Proteins captured by the D3 probe at 100 µM in Pseudomonas aeruginosa PAO1, versus vehicle

Pseudomonas aeruginosa PAO1 cultures were treated with 100 µM D3 or with DMSO. D3 is a PqsC-directed compound that also carries a handle for click chemistry. After lysis, bound proteins were linked to biotin azide, pulled down with streptavidin and identified by label-free DIA mass spectrometry. PqsC, with PqsB, produces the alkylquinolone HHQ that feeds the pqs quorum-sensing system.

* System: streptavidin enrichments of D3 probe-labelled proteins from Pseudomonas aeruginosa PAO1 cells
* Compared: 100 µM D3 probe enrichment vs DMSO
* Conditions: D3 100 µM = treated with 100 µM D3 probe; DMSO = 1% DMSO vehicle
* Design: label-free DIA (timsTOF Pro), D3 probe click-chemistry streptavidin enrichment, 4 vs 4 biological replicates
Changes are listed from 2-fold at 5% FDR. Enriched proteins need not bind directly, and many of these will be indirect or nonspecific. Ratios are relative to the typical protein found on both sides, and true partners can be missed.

Of 3292 proteins compared, 113 were enriched.

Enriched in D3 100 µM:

| Symbol | Description | Fold | Same direction in |
| --- | --- | --- | --- |
| pagL | Lipid A deacylase PagL | 70x | 4/4 |
| tesA | Esterase TesA | 63x | 4/4 |
| PA5542 | Beta-lactamase-related domain-containing protein | 39x | 4/4 |
| pvdQ | Acyl-homoserine lactone acylase PvdQ | 36x | 4/4 |
| PA3695 | Serine aminopeptidase S33 domain-containing protein | 29x | 4/4 |
| PA3734 | Poly(ethylene terephthalate) hydrolase | 28x | 4/4 |
| PA0305 | Penicillin acylase family protein | 25x | 4/4 |
| clpP2 | ATP-dependent Clp protease proteolytic subunit 2 | 20x | 4/4 |
| PA4968 | Esterase | 19x | 4/4 |
| PA3859 | Carboxylesterase | 18x | 4/4 |
| PA0829 | Probable hydrolase | 17x | 4/4 |
| estA | Esterase EstA | 15x | 4/4 |
| PA3238 | AB hydrolase-1 domain-containing protein | 13x | 4/4 |
| PA1343 | Sn-glycerol-3-phosphate transporter | 12x | 4/4 |
| PA4152 | Probable hydrolase | 12x | 4/4 |
| PA1304 | Probable oligopeptidase | 8.5x | 4/4 |
| PA4318 | RDD domain-containing protein | 8.1x | 4/4 |
| PA3598 | CN hydrolase domain-containing protein | 7.9x | 4/4 |
| pcaD | Beta-ketoadipate enol-lactone hydrolase | 7.6x | 4/4 |
| PA0368 | AB hydrolase-1 domain-containing protein | 7.3x | 4/4 |
| PA3712 | Tellurite resistance TerB family protein | 7.1x | 4/4 |
| fabF2 | 3-oxoacyl-[acyl-carrier-protein] synthase 2 | 7x | 4/4 |
| pqsC | 2-heptyl-4(1H)-quinolone synthase subunit PqsC | 6.9x | 4/4 |
| PA1640 | PNPLA domain-containing protein | 6.2x | 4/4 |
| PA5370 | Probable major facilitator superfamily (MFS) transporter | 6.1x | 4/4 |
| PA3301 | Serine aminopeptidase S33 domain-containing protein | 6x | 4/4 |
| cheD | Probable chemoreceptor glutamine deamidase CheD | 5.9x | 4/4 |
| quiP | Acyl-homoserine lactone acylase QuiP | 5.7x | 4/4 |
| PA1558 | KANL3/Tex30 alpha/beta hydrolase-like domain-containing protein | 5.5x | 4/4 |
| PA1907 | Dienelactone hydrolase | 5.5x | 4/4 |
| PA0308 | Serine aminopeptidase S33 domain-containing protein | 5.3x | 4/4 |
| PA4579 | DUF4105 domain-containing protein | 5x | 4/4 |
| PA0502 | Probable biotin biosynthesis protein bioH | 4.7x | 4/4 |
| PA2896 | Probable sigma-70 factor, ECF subfamily | 4.6x | 4/4 |
| lip | Triacylglycerol lipase | 4.4x | 4/4 |
| PA4573 | Cation transporter | 4.4x | 4/4 |
| PA3241 | PNPLA domain-containing protein | 3.9x | 4/4 |
| PA3352 | Flagellar protein FlgN | 3.6x | 4/4 |
| ibpA | Heat-shock protein IbpA | 3.6x | 4/4 |
| greA | Transcription elongation factor GreA | 3.5x | 4/4 |
| PA0241 | Probable major facilitator superfamily (MFS) transporter | 3.5x | 4/4 |
| PA1526 | Probable transcriptional regulator | 3.3x | 4/4 |
| PA1166 | Dienelactone hydrolase domain-containing protein | 3.3x | 4/4 |
| PA5080 | Proline iminopeptidase | 3.2x | 4/4 |
| PA1465 | DUF2802 domain-containing protein | 3.2x | 4/4 |
| PA3797 | CN hydrolase domain-containing protein | 3.1x | 4/4 |
| xseB | Exodeoxyribonuclease 7 small subunit | 3.1x | 4/4 |
| tig | Trigger factor | 3.1x | 4/4 |
| PA4707 | Probable permease of ABC transporter | 3x | 4/4 |
| PA0042 | Lipoprotein | 3x | 4/4 |
| phaC2 | Poly(3-hydroxyalkanoic acid) synthase 2 | 3x | 4/4 |
| PA2954 | DUF1285 domain-containing protein | 3x | 4/4 |
| pprB | Two-component response regulator PprB | 2.9x | 4/4 |
| fliG | Flagellar motor switch protein FliG | 2.9x | 4/4 |
| PA2660 | Patatin-like phospholipase family protein | 2.9x | 4/4 |
| PA1349 | YCII-related domain-containing protein | 2.8x | 4/4 |
| fabF1 | 3-oxoacyl-[acyl-carrier-protein] synthase 2 | 2.8x | 4/4 |
| PA4769 | Probable transcriptional regulator | 2.8x | 4/4 |
| PA2927 | Alpha/beta hydrolase | 2.7x | 4/4 |
| PA3794 | MFS transporter | 2.7x | 4/4 |
| cheZ | Protein phosphatase CheZ | 2.7x | 4/4 |
| nqrB | Na(+)-translocating NADH-quinone reductase subunit B | 2.7x | 4/4 |
| pilO | Type IV pilus inner membrane component PilO | 2.6x | 4/4 |
| cifR | CifR | 2.6x | 4/4 |
| PA0422 | Cytochrome b561 bacterial/Ni-hydrogenase domain-containing protein | 2.6x | 4/4 |
| PA3047 | Probable D-alanyl-D-alanine carboxypeptidase | 2.6x | 4/4 |
| PA3829 | Xaa-Pro dipeptidyl-peptidase-like domain-containing protein | 2.6x | 4/4 |
| PA3075 | Protein BatD | 2.6x | 4/4 |
| imm2 | Pyocin-S2 immunity protein | 2.6x | 4/4 |
| PA2920 | Probable chemotaxis transducer | 2.5x | 4/4 |
| PA4336 | DJ-1/PfpI domain-containing protein | 2.5x | 4/4 |
| PA2766 | Probable transcriptional regulator | 2.5x | 4/4 |
| PA3575 | Cytochrome b561 bacterial/Ni-hydrogenase domain-containing protein | 2.5x | 4/4 |
| PA2957 | Probable transcriptional regulator | 2.5x | 4/4 |
| PA3226 | Probable hydrolase | 2.5x | 4/4 |
| lnt | Apolipoprotein N-acyltransferase | 2.4x | 4/4 |
| phaC1 | Poly(3-hydroxyalkanoic acid) synthase 1 | 2.4x | 4/4 |
| cpo | Chloroperoxidase | 2.4x | 4/4 |
| PA1283 | Probable transcriptional regulator | 2.3x | 4/4 |
| ospR | OspR | 2.3x | 4/4 |
| PA1832 | Probable protease | 2.3x | 4/4 |
| PA2797 | STAS domain-containing protein | 2.3x | 4/4 |
| cti | Cis/trans isomerase | 2.3x | 4/4 |
| mtnC | Enolase-phosphatase E1 | 2.3x | 4/4 |
| PA0704 | Probable amidase | 2.3x | 4/4 |
| PA1939 | Uncharacterized protein | 2.3x | 4/4 |
| PA4129 | DUF934 domain-containing protein | 2.3x | 4/4 |
| htpX | Protease HtpX | 2.3x | 4/4 |
| betI | HTH-type transcriptional regulator BetI | 2.2x | 4/4 |
| pheC | Cyclohexadienyl dehydratase | 2.2x | 4/4 |
| tsf | Elongation factor Ts | 2.2x | 4/4 |
| tssB1 | Type VI secretion system sheath protein TssB1 | 2.2x | 4/4 |
| PA5146 | AsmA domain-containing protein | 2.1x | 4/4 |
| PA4507 | LysE family translocator | 2.1x | 4/4 |
| PA1053 | Glycine zipper 2TM domain-containing protein | 2.1x | 4/4 |
| PA2751 | YihY/virulence factor BrkB family protein | 2.1x | 4/4 |
| groES | Co-chaperonin GroES | 2.1x | 4/4 |
| PA5154 | Probable permease of ABC transporter | 2.1x | 4/4 |
| PA1539 | HTH tetR-type domain-containing protein | 2.1x | 4/4 |
| PA4576 | endopeptidase La | 2.1x | 4/4 |
| PA3983 | CBS domain-containing protein | 2.1x | 4/4 |
| PA4452 | STAS domain-containing protein | 2.1x | 4/4 |
| PA3341 | Probable transcriptional regulator | 2.1x | 4/4 |
| PA3730 | DUF1449 family protein | 2.1x | 4/4 |
| mscL | Large-conductance mechanosensitive channel | 2.1x | 4/4 |
| PA0918 | Cytochrome b561 | 2.1x | 4/4 |
| pchB | Isochorismate pyruvate lyase | 2.1x | 4/4 |
| calB | Probable coniferyl aldehyde dehydrogenase | 2x | 4/4 |
| xerC | Tyrosine recombinase XerC | 2x | 4/4 |
| PA4308 | AAA+ ATPase domain-containing protein | 2x | 4/4 |
| cobB | Hydrogenobyrinate a,c-diamide synthase | 2x | 4/4 |
| PA5194 | Phosphatidic acid phosphatase type 2/haloperoxidase domain-containing protein | 2x | 4/4 |
| uvrD | DNA 3'-5' helicase | 2x | 4/4 |

At this highest dose, PagL and TesA lead at roughly 60–70-fold, and a long series of esterases, acylases (PvdQ, QuiP, a penicillin acylase family protein) and AB-hydrolases follows. Together these show broad reactivity toward hydrolase active sites. PqsC remains clearly captured at about 7-fold.